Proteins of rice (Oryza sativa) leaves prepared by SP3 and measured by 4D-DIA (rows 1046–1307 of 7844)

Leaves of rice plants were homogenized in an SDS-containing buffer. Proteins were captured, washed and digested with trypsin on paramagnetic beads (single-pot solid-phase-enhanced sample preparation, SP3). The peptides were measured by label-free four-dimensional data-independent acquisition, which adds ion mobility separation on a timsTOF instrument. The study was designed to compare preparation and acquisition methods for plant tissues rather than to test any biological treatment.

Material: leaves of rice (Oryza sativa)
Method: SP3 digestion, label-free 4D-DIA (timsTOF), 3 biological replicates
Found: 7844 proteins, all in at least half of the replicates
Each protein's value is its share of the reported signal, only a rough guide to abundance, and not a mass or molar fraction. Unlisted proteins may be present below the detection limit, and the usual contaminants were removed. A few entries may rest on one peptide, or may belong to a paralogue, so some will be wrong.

{"gene": "OsJ_17184", "name": "Dihydrolipoyl dehydrogenase", "share (%)": 0.018}
{"gene": "PLP2", "name": "Patatin-like protein 2", "share (%)": 0.018}
{"gene": "Os09g0565200", "name": "Nucleic acid-binding protein", "share (%)": 0.018}
{"gene": "Os10g0516300", "name": "Electron transfer flavoprotein-ubiquinone oxidoreductase, mitochondrial", "share (%)": 0.018}
{"gene": "Os06g0133900", "name": "3-phosphoshikimate 1-carboxyvinyltransferase", "share (%)": 0.018}
{"gene": "Os03g0832600", "name": "Galactose kinase", "share (%)": 0.018}
{"gene": "Os01g0100700", "name": "Small ribosomal subunit protein uS7c", "share (%)": 0.017}
{"gene": "Os02g0760300", "name": "peptidylprolyl isomerase", "share (%)": 0.017}
{"gene": "P0505A04.10-2", "name": "tryptophan synthase", "share (%)": 0.017}
{"gene": "Os12g0429200", "name": "Beta-galactosidase 15", "share (%)": 0.017}
{"gene": "OsJ_17289", "name": "Phospholipase D", "share (%)": 0.017}
{"gene": "Os01g0617500", "name": "Os01g0617500 protein", "share (%)": 0.017}
{"gene": "UAM3", "name": "UDP-arabinopyranose mutase 3", "share (%)": 0.017}
{"gene": "SAPK7", "name": "Serine/threonine-protein kinase SAPK7", "share (%)": 0.017}
{"gene": "OsJ_07839", "name": "UDP-glucose:glycoprotein glucosyltransferase", "share (%)": 0.017}
{"gene": "Os03g0406200", "name": "Elongation factor 1-delta 2", "share (%)": 0.017}
{"gene": "Os01g0866700", "name": "Os01g0866700 protein", "share (%)": 0.017}
{"gene": "Os11g0183900", "name": "Os11g0183900 protein", "share (%)": 0.017}
{"gene": "Os10g0416100", "name": "Os10g0416100 protein", "share (%)": 0.017}
{"gene": "pho1", "name": "Alpha-1,4 glucan phosphorylase", "share (%)": 0.017}
{"gene": "Os06g0291200", "name": "Glycosyltransferase", "share (%)": 0.017}
{"gene": "Os10g0530400", "name": "Glutathione S-transferase", "share (%)": 0.017}
{"gene": "OsJ_29182", "name": "4-coumarate--CoA ligase", "share (%)": 0.017}
{"gene": "Os04g0103200", "name": "Eukaryotic translation initiation factor 3 subunit M", "share (%)": 0.017}
{"gene": "OsJ_24806", "name": "Insulin degrading enzyme", "share (%)": 0.017}
{"gene": "Os08g0205400", "name": "Copper chaperone", "share (%)": 0.017}
{"gene": "Os02g0146700", "name": "26S proteasome non-ATPase regulatory subunit 2 homolog", "share (%)": 0.017}
{"gene": "Os02g0175400", "name": "V-type proton ATPase catalytic subunit A", "share (%)": 0.017}
{"gene": "OSJNBb0036F07.7", "name": "sulfate adenylyltransferase", "share (%)": 0.017}
{"gene": "Os01g0263300", "name": "Peroxidase", "share (%)": 0.017}
{"gene": "OPR5", "name": "Putative 12-oxophytodienoate reductase 5", "share (%)": 0.017}
{"gene": "Os07g0297300", "name": "Os07g0297300 protein", "share (%)": 0.017}
{"gene": "Os05g0105000", "name": "methionine S-methyltransferase", "share (%)": 0.017}
{"gene": "DHN1", "name": "Dehydrin DHN1", "share (%)": 0.017}
{"gene": "OsJ_35098", "name": "non-reducing end alpha-L-arabinofuranosidase", "share (%)": 0.017}
{"gene": "Os04g0504600", "name": "Os04g0504600 protein", "share (%)": 0.017}
{"gene": "Os03g0315800", "name": "Os03g0315800 protein", "share (%)": 0.017}
{"gene": "ARP4", "name": "Actin-related protein 4", "share (%)": 0.017}
{"gene": "B1386G10.6-1", "name": "41 kD chloroplast nucleoid DNA binding protein", "share (%)": 0.017}
{"gene": "Os02g0644100", "name": "Os02g0644100 protein", "share (%)": 0.017}
{"gene": "OsJ_20044", "name": "phosphopyruvate hydratase", "share (%)": 0.017}
{"gene": "Os03g0109600", "name": "Nascent polypeptide-associated complex subunit beta", "share (%)": 0.017}
{"gene": "B1793G04.8-1", "name": "Dynamin like protein 2a", "share (%)": 0.017}
{"gene": "OPR1", "name": "12-oxophytodienoate reductase 1", "share (%)": 0.017}
{"gene": "CYP74A4", "name": "Allene oxide synthase 4", "share (%)": 0.017}
{"gene": "Os06g0186900", "name": "RuvB-like helicase", "share (%)": 0.017}
{"gene": "OsJ_26003", "name": "NADH:ubiquinone reductase (non-electrogenic)", "share (%)": 0.017}
{"gene": "OsJ_10345", "name": "RRM domain-containing protein", "share (%)": 0.017}
{"gene": "OsJ_33838", "name": "FHA domain-containing protein", "share (%)": 0.017}
{"gene": "OsJ_36388", "name": "Riboflavin synthase", "share (%)": 0.017}
{"gene": "LOC_Os11g16320", "name": "ER membrane protein complex subunit 10", "share (%)": 0.017}
{"gene": "Os08g0562100", "name": "malate dehydrogenase (NADP(+))", "share (%)": 0.017}
{"gene": "B1153E06.13-1", "name": "alpha-glucosidase", "share (%)": 0.017}
{"gene": "Os05g0401100", "name": "UPF0603 protein Os05g0401100, chloroplastic", "share (%)": 0.017}
{"gene": "Os05g0589000", "name": "Os05g0589000 protein", "share (%)": 0.017}
{"gene": "Os05g0402900", "name": "Os05g0402900 protein", "share (%)": 0.016}
{"gene": "Os02g0792800", "name": "Os02g0792800 protein", "share (%)": 0.016}
{"gene": "OsJ_10547", "name": "4-coumarate--CoA ligase", "share (%)": 0.016}
{"gene": "Os07g0638400", "name": "1-Cys peroxiredoxin B", "share (%)": 0.016}
{"gene": "PFP-ALPHA", "name": "Pyrophosphate--fructose 6-phosphate 1-phosphotransferase subunit alpha", "share (%)": 0.016}
{"gene": "PFK", "name": "ATP-dependent 6-phosphofructokinase", "share (%)": 0.016}
{"gene": "OSJNBa0032G11.6", "name": "Os03g0843400 protein", "share (%)": 0.016}
{"gene": "Os01g0253300", "name": "Importin subunit alpha-1a", "share (%)": 0.016}
{"gene": "Os01g0665400", "name": "Ribokinase", "share (%)": 0.016}
{"gene": "Os01g0952600", "name": "beta-galactosidase", "share (%)": 0.016}
{"gene": "OsJ_19352", "name": "Aldehyde dehydrogenase domain-containing protein", "share (%)": 0.016}
{"gene": "OsJ_19552", "name": "Uncharacterized protein", "share (%)": 0.016}
{"gene": "Os12g0152700", "name": "ACT domain-containing protein ACR", "share (%)": 0.016}
{"gene": "OsJ_04395", "name": "Calreticulin", "share (%)": 0.016}
{"gene": "OsJ_13866", "name": "Methyltransferase", "share (%)": 0.016}
{"gene": "OSJNBa0089K21.15", "name": "OSJNBa0089K21.15 protein", "share (%)": 0.016}
{"gene": "LOC_Os10g35010", "name": "Chloroplast inner envelope protein, putative, expressed", "share (%)": 0.016}
{"gene": "Os03g0790900", "name": "Probable aldehyde oxidase 2", "share (%)": 0.016}
{"gene": "OSJNBb0021K20.18", "name": "SPFH domain / Band 7 family", "share (%)": 0.016}
{"gene": "P0510F03.13-1", "name": "glutamine--tRNA ligase", "share (%)": 0.016}
{"gene": "P0466H10.37-1", "name": "Pyrroline-5-carboxylate reductase", "share (%)": 0.016}
{"gene": "Os01g0214600", "name": "Esterase", "share (%)": 0.016}
{"gene": "Os02g0600400", "name": "Glucose-6-phosphate 1-dehydrogenase", "share (%)": 0.016}
{"gene": "Os07g0195400", "name": "Phosphoacetylglucosamine mutase", "share (%)": 0.016}
{"gene": "SDH5", "name": "Succinate dehydrogenase subunit 5, mitochondrial", "share (%)": 0.016}
{"gene": "OsJ_05464", "name": "Uncharacterized protein", "share (%)": 0.016}
{"gene": "Os01g0860300", "name": "Ribosomal protein", "share (%)": 0.016}
{"gene": "ISPG", "name": "4-hydroxy-3-methylbut-2-en-1-yl diphosphate synthase (ferredoxin), chloroplastic", "share (%)": 0.016}
{"gene": "Os11g0629200", "name": "Os11g0629200 protein", "share (%)": 0.016}
{"gene": "Os05g0353400", "name": "Importin beta 1", "share (%)": 0.016}
{"gene": "Os04g0688200", "name": "Peroxidase", "share (%)": 0.016}
{"gene": "OSJNBa0056I11.12", "name": "acetylornithine transaminase", "share (%)": 0.016}
{"gene": "Os06g0273800", "name": "Signal peptidase complex catalytic subunit SEC11", "share (%)": 0.016}
{"gene": "OJ1122_H01.44", "name": "Quercetin 3-O-glucoside-6''-O-malonyltransferase", "share (%)": 0.016}
{"gene": "Os09g0535900", "name": "Os09g0535900 protein", "share (%)": 0.016}
{"gene": "Os04g0483500", "name": "OSJNBa0081L15.5 protein", "share (%)": 0.016}
{"gene": "LOC_Os03g51250", "name": "Adenylyl cyclase-associated protein", "share (%)": 0.016}
{"gene": "Os03g0563600", "name": "Peroxidase", "share (%)": 0.016}
{"gene": "Os04g0404800", "name": "Acetyl-coenzyme A synthetase", "share (%)": 0.016}
{"gene": "BGLU12", "name": "Beta-glucosidase 12", "share (%)": 0.016}
{"gene": "PDIL1-4", "name": "Protein disulfide isomerase-like 1-4", "share (%)": 0.016}
{"gene": "OsJ_31442", "name": "phenylalanine--tRNA ligase", "share (%)": 0.016}
{"gene": "Os12g0630200", "name": "Os12g0630200 protein", "share (%)": 0.016}
{"gene": "ASA2", "name": "Anthranilate synthase alpha subunit 2, chloroplastic", "share (%)": 0.016}
{"gene": "Os05g0204900", "name": "protein-serine/threonine phosphatase", "share (%)": 0.016}
{"gene": "P0541H01.18-1", "name": "Os06g0113900 protein", "share (%)": 0.016}
{"gene": "Os11g0591800", "name": "Os11g0591800 protein", "share (%)": 0.016}
{"gene": "Os01g0703600", "name": "Os01g0703600 protein", "share (%)": 0.016}
{"gene": "OJ1119_C05.21-1", "name": "Aminoimidazolecarboximide ribonucleotide transformylase", "share (%)": 0.016}
{"gene": "OsJ_36349", "name": "shikimate dehydrogenase (NADP(+))", "share (%)": 0.016}
{"gene": "OsJ_23584", "name": "TRASH domain-containing protein", "share (%)": 0.016}
{"gene": "Os12g0507200", "name": "Eukaryotic translation initiation factor 5A", "share (%)": 0.016}
{"gene": "Os06g0104300", "name": "Bplo", "share (%)": 0.016}
{"gene": "Os07g0679300", "name": "Alpha-galactosidase", "share (%)": 0.016}
{"gene": "OsJ_34931", "name": "E1 ubiquitin-activating enzyme", "share (%)": 0.016}
{"gene": "Os02g0722800", "name": "Os02g0722800 protein", "share (%)": 0.016}
{"gene": "Os01g0566900", "name": "Os01g0566900 protein", "share (%)": 0.016}
{"gene": "OsJ_34950", "name": "Macrophage migration inhibitory factor homolog", "share (%)": 0.016}
{"gene": "Os09g0375000", "name": "phosphopyruvate hydratase", "share (%)": 0.016}
{"gene": "Os06g0730600", "name": "Prolyl endopeptidase", "share (%)": 0.016}
{"gene": "Os09g0509000", "name": "Os09g0509000 protein", "share (%)": 0.016}
{"gene": "Os01g0611000", "name": "Os01g0611000 protein", "share (%)": 0.016}
{"gene": "Os09g0127800", "name": "Coatomer subunit alpha-3", "share (%)": 0.016}
{"gene": "P0026H03.16-1", "name": "Os02g0198300 protein", "share (%)": 0.016}
{"gene": "Os05g0555800", "name": "Os05g0555800 protein", "share (%)": 0.016}
{"gene": "OsJ_15338", "name": "MI domain-containing protein", "share (%)": 0.016}
{"gene": "Os10g0529300", "name": "Glutathione S-transferase", "share (%)": 0.016}
{"gene": "OJ1066_B03.121-1", "name": "transaldolase", "share (%)": 0.016}
{"gene": "Os01g0528800", "name": "Cinnamyl alcohol dehydrogenase", "share (%)": 0.016}
{"gene": "P0446G04.43-2", "name": "SelT-like protein", "share (%)": 0.016}
{"gene": "Os10g0476600", "name": "Os10g0476600 protein", "share (%)": 0.016}
{"gene": "MS", "name": "Malate synthase", "share (%)": 0.016}
{"gene": "Os08g0190200", "name": "Os08g0190200 protein", "share (%)": 0.016}
{"gene": "B1377B10.10", "name": "Os03g0719900 protein", "share (%)": 0.016}
{"gene": "Os08g0560900", "name": "Photosystem I reaction center subunit II, chloroplastic", "share (%)": 0.016}
{"gene": "P0708G02.9", "name": "Importin-alpha re-exporter", "share (%)": 0.016}
{"gene": "BGLU8", "name": "Beta-glucosidase 8", "share (%)": 0.015}
{"gene": "Os01g0700000", "name": "Os01g0700000 protein", "share (%)": 0.015}
{"gene": "Os12g0182200", "name": "Dihydrolipoamide acetyltransferase component of pyruvate dehydrogenase complex", "share (%)": 0.015}
{"gene": "B1130H05.5", "name": "Glycine-rich RNA-binding protein, putative", "share (%)": 0.015}
{"gene": "Os03g0305500", "name": "Os03g0305500 protein", "share (%)": 0.015}
{"gene": "Os01g0214200", "name": "Os01g0214200 protein", "share (%)": 0.015}
{"gene": "PMM", "name": "Phosphomannomutase", "share (%)": 0.015}
{"gene": "Os09g0315700", "name": "phosphoenolpyruvate carboxylase", "share (%)": 0.015}
{"gene": "Os02g0600100", "name": "26S proteasome non-ATPase regulatory subunit 6 (26S proteasome regulatory particle non-ATPase subunit 7) (OsRPN7)", "share (%)": 0.015}
{"gene": "LOC_Os03g44620", "name": "DnaJ protein, putative", "share (%)": 0.015}
{"gene": "Os07g0442900", "name": "CASP-like protein 1D1", "share (%)": 0.015}
{"gene": "Os09g0280300", "name": "Os09g0280300 protein", "share (%)": 0.015}
{"gene": "Os03g0291500", "name": "Asparagine synthetase [glutamine-hydrolyzing] 1", "share (%)": 0.015}
{"gene": "Os03g0596900", "name": "Os03g0596900 protein", "share (%)": 0.015}
{"gene": "OsJ_10337", "name": "Uncharacterized protein", "share (%)": 0.015}
{"gene": "Os12g0265100", "name": "Os12g0265100 protein", "share (%)": 0.015}
{"gene": "4CLL4", "name": "4-coumarate--CoA ligase-like 4", "share (%)": 0.015}
{"gene": "Os10g0539900", "name": "Os10g0539900 protein", "share (%)": 0.015}
{"gene": "Os06g0580100", "name": "Os06g0580100 protein", "share (%)": 0.015}
{"gene": "Os03g0700700", "name": "Probable linoleate 9S-lipoxygenase 4", "share (%)": 0.015}
{"gene": "Os06g0214850", "name": "Os06g0214850 protein", "share (%)": 0.015}
{"gene": "Os09g0132600", "name": "Os09g0132600 protein", "share (%)": 0.015}
{"gene": "ILL7", "name": "IAA-amino acid hydrolase ILR1-like 7", "share (%)": 0.015}
{"gene": "OSJNBa0052F07.24", "name": "Histone-like protein", "share (%)": 0.015}
{"gene": "OsJ_10175", "name": "phosphoenolpyruvate carboxykinase (ATP)", "share (%)": 0.015}
{"gene": "OJ1612_A04.101", "name": "isopentenyl-diphosphate Delta-isomerase", "share (%)": 0.015}
{"gene": "Os03g0254800", "name": "Chorismate synthase", "share (%)": 0.015}
{"gene": "STT3A", "name": "Dolichyl-diphosphooligosaccharide--protein glycosyltransferase subunit STT3A", "share (%)": 0.015}
{"gene": "Os01g0778800", "name": "Os01g0778800 protein", "share (%)": 0.015}
{"gene": "Os04g0533300", "name": "OSJNBb0039L24.13 protein", "share (%)": 0.015}
{"gene": "Os07g0695800", "name": "oxoglutarate dehydrogenase (succinyl-transferring)", "share (%)": 0.015}
{"gene": "OsJ_08102", "name": "histidinol-phosphate transaminase", "share (%)": 0.015}
{"gene": "Os04g0490800", "name": "OSJNBa0076N16.12 protein", "share (%)": 0.015}
{"gene": "CCS", "name": "Copper chaperone for superoxide dismutase, chloroplastic", "share (%)": 0.015}
{"gene": "OsJ_20645", "name": "C2 domain-containing protein", "share (%)": 0.015}
{"gene": "TUBB6", "name": "Tubulin beta-6 chain", "share (%)": 0.015}
{"gene": "Os02g0164000", "name": "Os02g0164000 protein", "share (%)": 0.015}
{"gene": "Os08g0524000", "name": "Signal recognition particle receptor subunit beta", "share (%)": 0.015}
{"gene": "P0498E12.110", "name": "Band 7 protein", "share (%)": 0.015}
{"gene": "LOC_Os11g06750", "name": "Os11g0168200 protein", "share (%)": 0.015}
{"gene": "Os01g0133400", "name": "Os01g0133400 protein", "share (%)": 0.015}
{"gene": "Os07g0435100", "name": "26S proteasome regulatory particle non-ATPase subunit12", "share (%)": 0.015}
{"gene": "OsJ_23382", "name": "peptidylprolyl isomerase", "share (%)": 0.015}
{"gene": "OSJNBa0004L19.19", "name": "OSJNBa0004L19.19 protein", "share (%)": 0.015}
{"gene": "Os03g0686300", "name": "Os03g0686300 protein", "share (%)": 0.015}
{"gene": "DAPB1", "name": "Probable 4-hydroxy-tetrahydrodipicolinate reductase 1, chloroplastic", "share (%)": 0.015}
{"gene": "Os03g0858100", "name": "Chromosome region maintenance protein", "share (%)": 0.015}
{"gene": "CYL4", "name": "Cyclase-like protein 4", "share (%)": 0.015}
{"gene": "Os10g0113000", "name": "Probable NAD(P)H-dependent oxidoreductase 1", "share (%)": 0.015}
{"gene": "Os07g0549700", "name": "Probable V-type proton ATPase subunit H", "share (%)": 0.015}
{"gene": "Os10g0578000", "name": "Os10g0578000 protein", "share (%)": 0.015}
{"gene": "OSJNBa0094F01.1", "name": "Ribosomal protein S15", "share (%)": 0.015}
{"gene": "OsJ_05647", "name": "Isoleucyl-tRNA synthetase", "share (%)": 0.015}
{"gene": "Os10g0503700", "name": "DEAD-box ATP-dependent RNA helicase 12", "share (%)": 0.015}
{"gene": "Os12g0637100", "name": "Purple acid phosphatase", "share (%)": 0.015}
{"gene": "Os01g0712700", "name": "cytidine deaminase", "share (%)": 0.015}
{"gene": "OJ1458_B07.124", "name": "Os07g0645000 protein", "share (%)": 0.015}
{"gene": "Os02g0508000", "name": "Os02g0508000 protein", "share (%)": 0.015}
{"gene": "OsJ_29567", "name": "Uncharacterized protein", "share (%)": 0.015}
{"gene": "OsJ_11750", "name": "CCT-beta", "share (%)": 0.015}
{"gene": "Os10g0415600", "name": "Acylamino-acid-releasing enzyme 1", "share (%)": 0.015}
{"gene": "BSL2", "name": "Serine/threonine-protein phosphatase BSL2 homolog", "share (%)": 0.015}
{"gene": "Os11g0690332", "name": "Os11g0690332 protein", "share (%)": 0.015}
{"gene": "P0104B02.16-2", "name": "Glutamate decarboxylase", "share (%)": 0.015}
{"gene": "B1377B10.13", "name": "Glutamate decarboxylase", "share (%)": 0.015}
{"gene": "OsJ_03516", "name": "phosphoenolpyruvate carboxylase", "share (%)": 0.015}
{"gene": "Os03g0749500", "name": "beta-glucosidase", "share (%)": 0.015}
{"gene": "Os02g0717300", "name": "Os02g0717300 protein", "share (%)": 0.015}
{"gene": "Os04g0359100", "name": "OSJNBa0018J19.11 protein", "share (%)": 0.015}
{"gene": "Os03g0338000", "name": "Os03g0338000 protein", "share (%)": 0.015}
{"gene": "P0502H06.44-1", "name": "3-hydroxyisobutyryl-CoA hydrolase", "share (%)": 0.015}
{"gene": "Os05g0558400", "name": "Branched-chain-amino-acid aminotransferase", "share (%)": 0.015}
{"gene": "Os04g0129500", "name": "Os04g0129500 protein", "share (%)": 0.015}
{"gene": "OJ1743A09.16", "name": "Leucine-rich repeat transmembrane protein kinase", "share (%)": 0.014}
{"gene": "OSJNBa0041P03.2", "name": "Signal tranduction protein", "share (%)": 0.014}
{"gene": "OsJ_32425", "name": "Transcription regulator", "share (%)": 0.014}
{"gene": "CPK1", "name": "Calcium-dependent protein kinase 1", "share (%)": 0.014}
{"gene": "CBP1", "name": "Serine carboxypeptidase 1", "share (%)": 0.014}
{"gene": "OSJNBa0016A21.128-2", "name": "40S ribosomal protein S12", "share (%)": 0.014}
{"gene": "OsJ_03881", "name": "Protein kinase domain-containing protein", "share (%)": 0.014}
{"gene": "Os05g0585900", "name": "Os05g0585900 protein", "share (%)": 0.014}
{"gene": "Os01g0195400", "name": "Os01g0195400 protein", "share (%)": 0.014}
{"gene": "Os08g0127100", "name": "Histidine amino acid transporter", "share (%)": 0.014}
{"gene": "OsJ_36694", "name": "adenine phosphoribosyltransferase", "share (%)": 0.014}
{"gene": "OJ1790_D02.29-1", "name": "Aspartate kinase, homoserine dehydrogenase", "share (%)": 0.014}
{"gene": "Os07g0622200", "name": "Phospho-2-dehydro-3-deoxyheptonate aldolase", "share (%)": 0.014}
{"gene": "Os11g0147800", "name": "Os11g0147800 protein", "share (%)": 0.014}
{"gene": "B1150F11.18-1", "name": "S-formylglutathione hydrolase", "share (%)": 0.014}
{"gene": "Os03g0862100", "name": "Os03g0862100 protein", "share (%)": 0.014}
{"gene": "CPR1", "name": "NADPH--cytochrome P450 reductase 1", "share (%)": 0.014}
{"gene": "Os01g0711400", "name": "Glycine cleavage system P protein", "share (%)": 0.014}
{"gene": "OsJ_31517", "name": "glutathione-disulfide reductase", "share (%)": 0.014}
{"gene": "OsJ_19728", "name": "Protein kinase domain-containing protein", "share (%)": 0.014}
{"gene": "OsJ_08959", "name": "ABC transporter domain-containing protein", "share (%)": 0.014}
{"gene": "LOX1.1", "name": "Linoleate 9S-lipoxygenase 2", "share (%)": 0.014}
{"gene": "Os12g0236500", "name": "Os12g0236500 protein", "share (%)": 0.014}
{"gene": "Os12g0135800", "name": "Os12g0135800 protein", "share (%)": 0.014}
{"gene": "Os12g0600400", "name": "pyridoxal kinase", "share (%)": 0.014}
{"gene": "OsJ_18245", "name": "UDP-glucuronate decarboxylase", "share (%)": 0.014}
{"gene": "OSJNBa0027J18.5", "name": "Macronuclear development protein", "share (%)": 0.014}
{"gene": "OJ1754_E06.18", "name": "NEDD8-activating enzyme E1 regulatory subunit", "share (%)": 0.014}
{"gene": "OsJ_22295", "name": "HIT domain-containing protein", "share (%)": 0.014}
{"gene": "Smt2-1", "name": "24-methylenesterol C-methyltransferase 2", "share (%)": 0.014}
{"gene": "Os08g0475300", "name": "Os08g0475300 protein", "share (%)": 0.014}
{"gene": "Os05g0156700", "name": "Os05g0156700 protein", "share (%)": 0.014}
{"gene": "Os08g0524600", "name": "Os08g0524600 protein", "share (%)": 0.014}
{"gene": "Os03g0282900", "name": "Os03g0282900 protein", "share (%)": 0.014}
{"gene": "RPL7A-2/RPL7A-1", "name": "Large ribosomal subunit protein eL8y", "share (%)": 0.014}
{"gene": "FOR1", "name": "Polygalacturonase inhibitor 1", "share (%)": 0.014}
{"gene": "FLO7", "name": "2-oxoadipate dioxygenase/decarboxylase, chloroplastic/amyloplastic", "share (%)": 0.014}
{"gene": "OsJ_27326", "name": "Fe2OG dioxygenase domain-containing protein", "share (%)": 0.014}
{"gene": "Os01g0276800", "name": "Glucosidase 2 subunit beta", "share (%)": 0.014}
{"gene": "clpP", "name": "ATP-dependent Clp protease proteolytic subunit", "share (%)": 0.014}
{"gene": "Os03g0666200", "name": "Os03g0666200 protein", "share (%)": 0.014}
{"gene": "Os02g0576700", "name": "NAP1-related protein 2", "share (%)": 0.014}
{"gene": "MPK6", "name": "Mitogen-activated protein kinase 6", "share (%)": 0.014}
{"gene": "OsJ_25559", "name": "Acyl-CoA dehydrogenase IBR3", "share (%)": 0.014}
{"gene": "RSZ21A", "name": "Serine/arginine-rich splicing factor RSZ21A", "share (%)": 0.014}
{"gene": "VLN5", "name": "Villin-5", "share (%)": 0.014}
{"gene": "Os02g0686600", "name": "GAMM1 protein", "share (%)": 0.014}
{"gene": "Os03g0787300", "name": "DnaJ like protein", "share (%)": 0.014}
{"gene": "Os01g0549400", "name": "DEAD-box ATP-dependent RNA helicase 40", "share (%)": 0.014}
{"gene": "Os12g0605400", "name": "Os12g0605400 protein", "share (%)": 0.014}
{"gene": "OsJ_09312", "name": "glutathione transferase", "share (%)": 0.014}
{"gene": "MCCA", "name": "Methylcrotonoyl-CoA carboxylase subunit alpha, mitochondrial", "share (%)": 0.014}
{"gene": "LOC_Os11g13850", "name": "Os11g0242400 protein", "share (%)": 0.014}
{"gene": "PP2A1", "name": "Serine/threonine-protein phosphatase PP2A-1 catalytic subunit", "share (%)": 0.014}
{"gene": "OSJNBa0058K23.17", "name": "OSJNBa0058K23.17 protein", "share (%)": 0.014}
{"gene": "OsJ_23493", "name": "cDNA clone:001-019-B07, full insert sequence", "share (%)": 0.014}
{"gene": "Os04g0127200", "name": "Os04g0127200 protein", "share (%)": 0.014}
{"gene": "Os03g0606200", "name": "Os03g0606200 protein", "share (%)": 0.014}